== Oryza sativa 70 kDa heat shock protein (Os01g0180800) [Q9AQZ5] ==

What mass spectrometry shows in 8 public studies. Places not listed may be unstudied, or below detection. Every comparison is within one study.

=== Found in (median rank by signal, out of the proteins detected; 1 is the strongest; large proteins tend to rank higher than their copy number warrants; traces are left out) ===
* cultured cells | rank 81 of 1900 (1 study)
* shoot (Oryza sativa with Rhizoctonia solani) | rank 150 of 4300 (1 study)
* seedling | rank 150 of 4200 (1 study)
* shoot | rank 180 of 4300 (1 study)
* leaf | rank 360 of 6800 (4 studies, 130 to 560)
* seed | rank 370 of 6000 (1 study)

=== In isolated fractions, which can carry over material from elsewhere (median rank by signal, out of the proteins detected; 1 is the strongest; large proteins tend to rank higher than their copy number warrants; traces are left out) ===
* shoot, extracellular vesicles | rank 270 of 3900 (1 study)
* shoot, extracellular vesicles (Oryza sativa with Rhizoctonia solani) | rank 330 of 3300 (1 study)
* mature grain, starch granules | rank 220 of 1200 (1 study)